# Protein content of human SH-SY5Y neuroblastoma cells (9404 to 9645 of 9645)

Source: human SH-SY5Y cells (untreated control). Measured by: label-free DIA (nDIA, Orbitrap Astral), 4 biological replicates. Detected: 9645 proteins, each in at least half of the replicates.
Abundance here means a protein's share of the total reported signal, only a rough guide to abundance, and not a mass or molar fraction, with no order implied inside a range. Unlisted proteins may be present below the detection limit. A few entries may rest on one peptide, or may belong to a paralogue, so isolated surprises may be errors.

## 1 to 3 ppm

| symbol | description |
| --- | --- |
| AKIRIN1 | Akirin-1 |
| BMF | Bcl-2-modifying factor |
| CPEB4 | Cytoplasmic polyadenylation element-binding protein 4 |
| ERCC6L2 | DNA excision repair protein ERCC-6-like 2 |
| INO80D | INO80 complex subunit D |
| RAB9B | Ras-related protein Rab-9B |
| TEF | Thyrotroph embryonic factor |
| ZNF808 | Zinc finger protein 808 |

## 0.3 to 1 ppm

| symbol | protein |
| --- | --- |
| ACOT2 | Acyl-coenzyme A thioesterase 2, mitochondrial |
| ACP3 | Prostatic acid phosphatase |
| ADCYAP1R1 | Pituitary adenylate cyclase-activating polypeptide type I receptor |
| ADGRB3 | Adhesion G protein-coupled receptor B3 |
| AHI1 | Jouberin |
| ARL4C | ADP-ribosylation factor-like protein 4C |
| ARMCX6 | Protein ARMCX6 |
| ASPN | Asporin |
| ATMIN | ATM interactor |
| ATPSCKMT | ATP synthase subunit C lysine N-methyltransferase |
| BBS10 | BBSome complex assembly protein BBS10 |
| BEX1 | Protein BEX1 |
| BFAR | Bifunctional apoptosis regulator |
| C1QTNF3 | Complement C1q tumor necrosis factor-related protein 3 |
| C3orf33 | Protein C3orf33 |
| CACNB1 | Voltage-dependent L-type calcium channel subunit beta-1 |
| CCDC92B | Coiled-coil domain-containing 92B |
| CCNB3 | G2/mitotic-specific cyclin-B3 |
| CCNE1 | G1/S-specific cyclin-E1 |
| CCSER1 | Serine-rich coiled-coil domain-containing protein 1 |
| CDC25A | M-phase inducer phosphatase 1 |
| CDK15 | Cyclin-dependent kinase 15 |
| CEP70 | Centrosomal protein of 70 kDa |
| CIBAR1 | CBY1-interacting BAR domain-containing protein 1 |
| CILK1 | Serine/threonine-protein kinase ICK |
| DAGLA | Diacylglycerol lipase-alpha |
| DCAF8L2 | DDB1- and CUL4-associated factor 8-like protein 2 |
| DGKQ | Diacylglycerol kinase theta |
| DNAJC28 | DnaJ homolog subfamily C member 28 |
| DOC2A | Double C2-like domain-containing protein alpha |
| E2F2 | Transcription factor E2F2 |
| EEF2KMT | Protein-lysine N-methyltransferase EEF2KMT |
| EFNA3 | Ephrin-A3 |
| EMILIN3 | EMILIN-3 |
| ERICH3 | Glutamate-rich protein 3 |
| EXO5 | Exonuclease V |
| FAM161B | Protein FAM161B |
| FAM184A | Protein FAM184A |
| FAM3A | Protein FAM3A |
| FANCC | Fanconi anemia group C protein |
| FANCM | Fanconi anemia group M protein |
| FBF1 | Fas-binding factor 1 |
| FBXL14 | F-box/LRR-repeat protein 14 |
| FBXL4 | F-box/LRR-repeat protein 4 |
| FBXO44 | F-box only protein 44 |
| FEZ1 | Fasciculation and elongation protein zeta-1 |
| FHIP1A | FHF complex subunit HOOK-interacting protein 1A |
| FSIP1 | Fibrous sheath-interacting protein 1 |
| GALNT16 | Polypeptide N-acetylgalactosaminyltransferase 16 |
| GPC4 | Glypican-4 |
| GRIA4 | Glutamate receptor 4 |
| GRIK2 | Glutamate receptor ionotropic, kainate 2 |
| GRIP2 | Glutamate receptor-interacting protein 2 |
| GRK4 | G protein-coupled receptor kinase 4 |
| GTF2H2C | General transcription factor IIH subunit 2-like protein |
| HAPSTR1 | HUWE1-associated protein modifying stress responses 1 |
| HECTD2 | Probable E3 ubiquitin-protein ligase HECTD2 |
| HEXIM2 | Protein HEXIM2 |
| HOXD3 | Homeobox protein Hox-D3 |
| HPSE | Heparanase |
| IFI27L2 | Interferon alpha-inducible protein 27-like protein 2 |
| IFNAR1 | Interferon alpha/beta receptor 1 |
| KCNQ5 | Potassium voltage-gated channel subfamily KQT member 5 |
| KLF7 | Krueppel-like factor 7 |
| KLHL17 | Kelch-like protein 17 |
| KMT5A | N-lysine methyltransferase KMT5A |
| LDB2 | LIM domain-binding protein 2 |
| LSM10 | U7 snRNA-associated Sm-like protein LSm10 |
| MAGEA2 | Melanoma-associated antigen 2 |
| MAP3K6 | Mitogen-activated protein kinase kinase kinase 6 |
| MAPK8IP1 | C-Jun-amino-terminal kinase-interacting protein 1 |
| MBD6 | Methyl-CpG-binding domain protein 6 |
| MEIOC | Meiosis-specific coiled-coil domain-containing protein MEIOC |
| MFSD3 | Major facilitator superfamily domain-containing protein 3 |
| MFSD9 | Major facilitator superfamily domain-containing protein 9 |
| MKS1 | Tectonic-like complex member MKS1 |
| MMRN1 | Multimerin-1 |
| MXD3 | Max dimerization protein 3 |
| NEK6 | Serine/threonine-protein kinase Nek6 |
| NELL2 | Protein kinase C-binding protein NELL2 |
| NFIL3 | Nuclear factor interleukin-3-regulated protein |
| NPDC1 | Neural proliferation differentiation and control protein 1 |
| NPHP1 | Nephrocystin-1 |
| NSG1 | Neuronal vesicle trafficking-associated protein 1 |
| NTRK1 | High affinity nerve growth factor receptor |
| NUDT18 | 8-oxo-dGDP phosphatase NUDT18 |
| PABPC1L | Polyadenylate-binding protein 1-like |
| PCDH1 | Protocadherin-1 |
| PCED1A | PC-esterase domain-containing protein 1A |
| PDE1B | Dual specificity calcium/calmodulin-dependent 3',5'-cyclic nucleotide phosphodiesterase 1B |
| PEG3 | Paternally-expressed gene 3 protein |
| PELI2 | E3 ubiquitin-protein ligase pellino homolog 2 |
| PHLDB3 | Pleckstrin homology-like domain family B member 3 |
| PIGV | GPI alpha-1,6-mannosyltransferase 2 |
| PIK3CD | Phosphatidylinositol 4,5-bisphosphate 3-kinase catalytic subunit delta isoform |
| PNMT | Phenylethanolamine N-methyltransferase |
| PPP1R3G | Protein phosphatase 1 regulatory subunit 3G |
| PRDM4 | PR domain zinc finger protein 4 |
| PRR16 | Protein Largen |
| PTPRO | Receptor-type tyrosine-protein phosphatase O |
| RAB11FIP4 | Rab11 family-interacting protein 4 |
| RAPGEF4 | Rap guanine nucleotide exchange factor 4 |
| RAPGEF5 | Rap guanine nucleotide exchange factor 5 |
| RBMXL2 | RNA-binding motif protein, X-linked-like-2 |
| REEP1 | Receptor expression-enhancing protein 1 |
| RELN | Reelin |
| RHOBTB1 | Rho-related BTB domain-containing protein 1 |
| RHOQ | Rho-related GTP-binding protein RhoQ |
| RIMS1 | Regulating synaptic membrane exocytosis protein 1 |
| RND2 | Rho-related GTP-binding protein RhoN |
| RNF150 | RING finger protein 150 |
| RNF4 | E3 ubiquitin-protein ligase RNF4 |
| RXFP1 | Relaxin receptor 1 |
| S100A1 | Protein S100-A1 |
| S100A12 | Protein S100-A12 |
| S1PR2 | Sphingosine 1-phosphate receptor 2 |
| SAMD4A | Protein Smaug homolog 1 |
| SEMA4F | Semaphorin-4F |
| SEMA4G | Semaphorin-4G |
| SERPINF1 | Pigment epithelium-derived factor |
| SEZ6L | Seizure 6-like protein |
| SGCB | Beta-sarcoglycan |
| SGK3 | Serine/threonine-protein kinase Sgk3 |
| SGSM3 | Small G protein signaling modulator 3 |
| SHLD2 | Shieldin complex subunit 2 |
| SLC25A28 | Mitoferrin-2 |
| SLC25A35 | Solute carrier family 25 member 35 |
| SLC25A38 | Mitochondrial glycine transporter |
| SLC29A2 | Equilibrative nucleoside transporter 2 |
| SLC2A13 | Proton myo-inositol cotransporter |
| SLC39A9 | Zinc transporter ZIP9 |
| SLC6A11 | Sodium- and chloride-dependent GABA transporter 3 |
| SLC9A7 | Sodium/hydrogen exchanger 7 |
| SLCO3A1 | Solute carrier organic anion transporter family member 3A1 |
| SPRED2 | Sprouty-related, EVH1 domain-containing protein 2 |
| SPRTN | DNA-dependent metalloprotease SPRTN |
| SRD5A3 | Polyprenal reductase |
| ST6GAL1 | Beta-galactoside alpha-2,6-sialyltransferase 1 |
| ST6GALNAC4 | Alpha-N-acetyl-neuraminyl-2,3-beta-galactosyl-1,3-N-acetyl-galactosaminide alpha-2,6-sialyltransferase |
| STK16 | Serine/threonine-protein kinase 16 |
| SWT1 | Transcriptional protein SWT1 |
| SYNC | Syncoilin |
| TBC1D19 | TBC1 domain family member 19 |
| TBX20 | T-box transcription factor TBX20 |
| TCEAL8 | Transcription elongation factor A protein-like 8 |
| TCF7L1 | Transcription factor 7-like 1 |
| TEN1 | CST complex subunit TEN1 |
| THAP1 | THAP domain-containing protein 1 |
| THAP10 | THAP domain-containing protein 10 |
| TIGD3 | Tigger transposable element-derived protein 3 |
| TLCD3A | TLC domain-containing protein 3A |
| TLX3 | T-cell leukemia homeobox protein 3 |
| TMEM39A | Transmembrane protein 39A |
| TMEM53 | Transmembrane protein 53 |
| TRIM39 | E3 ubiquitin-protein ligase TRIM39 |
| TRMT12 | tRNA wybutosine-synthesizing protein 2 homolog |
| TSHZ1 | Teashirt homolog 1 |
| TULP4 | Tubby-related protein 4 |
| TXNDC11 | Thioredoxin domain-containing protein 11 |
| ULK4 | Serine/threonine-protein kinase ULK4 |
| USP27X | Ubiquitin carboxyl-terminal hydrolase 27 |
| USP45 | Ubiquitin carboxyl-terminal hydrolase 45 |
| XRCC2 | DNA repair protein XRCC2 |
| ZBTB22 | Zinc finger and BTB domain-containing protein 22 |
| ZBTB49 | Zinc finger and BTB domain-containing protein 49 |
| ZDHHC21 | Palmitoyltransferase ZDHHC21 |
| ZFAT | Zinc finger protein ZFAT |
| ZFHX2 | Zinc finger homeobox protein 2 |
| ZFYVE21 | Zinc finger FYVE domain-containing protein 21 |
| ZKSCAN5 | Zinc finger protein with KRAB and SCAN domains 5 |
| ZNF101 | Zinc finger protein 101 |
| ZNF134 | Zinc finger protein 134 |
| ZNF197 | Zinc finger protein 197 |
| ZNF200 | Zinc finger protein 200 |
| ZNF212 | Zinc finger protein 212 |
| ZNF213 | Zinc finger protein 213 |
| ZNF234 | Zinc finger protein 234 |
| ZNF25 | Zinc finger protein 25 |
| ZNF268 | Zinc finger protein 268 |
| ZNF28 | Zinc finger protein 28 |
| ZNF304 | Zinc finger protein 304 |
| ZNF319 | Zinc finger protein 319 |
| ZNF337 | Zinc finger protein 337 |
| ZNF34 | Zinc finger protein 34 |
| ZNF341 | Zinc finger protein 341 |
| ZNF343 | Zinc finger protein 343 |
| ZNF391 | Zinc finger protein 391 |
| ZNF486 | Zinc finger protein 486 |
| ZNF503 | Zinc finger protein 503 |
| ZNF525 | Zinc finger protein 525 |
| ZNF677 | Zinc finger protein 677 |
| ZNF680 | Zinc finger protein 680 |
| ZNF701 | Zinc finger protein 701 |
| ZNF708 | Zinc finger protein 708 |
| ZNF746 | Zinc finger protein 746 |
| ZNF780A | Zinc finger protein 780A |
| ZNF84 | Zinc finger protein 84 |
| ZNF90 | Zinc finger protein 90 |

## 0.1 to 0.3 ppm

| gene | protein |
| --- | --- |
| ANGPTL3 | Angiopoietin-related protein 3 |
| CCDC177 | Coiled-coil domain-containing protein 177 |
| CPLANE2 | Ciliogenesis and planar polarity effector 2 |
| F2R | Proteinase-activated receptor 1 |
| FAXC | Failed axon connections homolog |
| GEM | GTP-binding protein GEM |
| GTDC1 | tRNA-queuosine alpha-mannosyltransferase |
| HILPDA | Hypoxia-inducible lipid droplet-associated protein |
| KRT3 | Keratin, type II cytoskeletal 3 |
| LRRN1 | Leucine-rich repeat neuronal protein 1 |
| LZTS3 | Leucine zipper putative tumor suppressor 3 |
| MOAP1 | Modulator of apoptosis 1 |
| PCDHB6 | Protocadherin beta-6 |
| PPP1R26 | Protein phosphatase 1 regulatory subunit 26 |
| RAPGEFL1 | Rap guanine nucleotide exchange factor-like 1 |
| REPS2 | RalBP1-associated Eps domain-containing protein 2 |
| SMAD6 | Mothers against decapentaplegic homolog 6 |
| TEX15 | Testis-expressed protein 15 |
| TRIM62 | E3 ubiquitin-protein ligase TRIM62 |
| TRMT2B | tRNA (uracil-5-)-methyltransferase homolog B |
| TUBA3E | Tubulin alpha-3E chain |
| ZNF133 | Zinc finger protein 133 |
| ZNF26 | Zinc finger protein 26 |
| ZNF431 | Zinc finger protein 431 |
| ZNF548 | Zinc finger protein 548 |
| ZNF721 | Zinc finger protein 721 |
| ZNF76 | Zinc finger protein 76 |
| ZSCAN20 | Zinc finger and SCAN domain-containing protein 20 |
| ZYG11A | Protein zyg-11 homolog A |

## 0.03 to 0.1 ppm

| gene | description |
| --- | --- |
| ADGRB2 | Adhesion G protein-coupled receptor B2 |
| ANKDD1A | Ankyrin repeat and death domain-containing protein 1A |
| BEX4 | Protein BEX4 |
| HCN3 | Potassium/sodium hyperpolarization-activated cyclic nucleotide-gated channel 3 |
| HRNR | Hornerin |
| RMND5B | E3 ubiquitin-protein transferase RMND5B |

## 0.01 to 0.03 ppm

| gene | name |
| --- | --- |
| ZNF404 | Zinc finger protein 404 |